nuoA2, NADH-quinone oxidoreductase subunit A 2, Pseudomonas aeruginosa [Q9I0K1]

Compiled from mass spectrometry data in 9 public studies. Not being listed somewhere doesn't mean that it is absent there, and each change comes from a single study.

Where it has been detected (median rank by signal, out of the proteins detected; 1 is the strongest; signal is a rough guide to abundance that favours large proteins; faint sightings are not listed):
* cultured cells (Pseudomonas aeruginosa with Pseudomonas phage WCHPA-P1); no. 660 of 3400 (1 study)
* cultured cells (Pseudomonas aeruginosa with Pseudomonas phage phiKZ); no. 1200 of 3000 (2 studies, 700 to 1700)
* cultured cells; no. 1400 of 3300 (7 studies, 930 to 2600)

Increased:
* carbenicillin (4 h) vs untreated 4 h control — Pseudomonas aeruginosa clinical isolate LESB58 grown in cation-adjusted Mueller-Hinton broth — 1.5× (n=4)